**LOC100820387 Proteasome subunit alpha type in Glycine max [C6TG97]**

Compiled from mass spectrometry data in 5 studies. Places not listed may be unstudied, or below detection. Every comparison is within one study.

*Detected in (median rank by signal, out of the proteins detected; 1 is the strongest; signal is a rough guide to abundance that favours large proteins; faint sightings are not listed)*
root | no. 320 of 5500 (1 study)
radicle | no. 290 of 3100 (1 study)
alternative protein food | no. 460 of 4300 (1 study)
miso (microbial community with Glycine max) | no. 340 of 1200 (1 study)
leaf | no. 4700 of 7200 (1 study)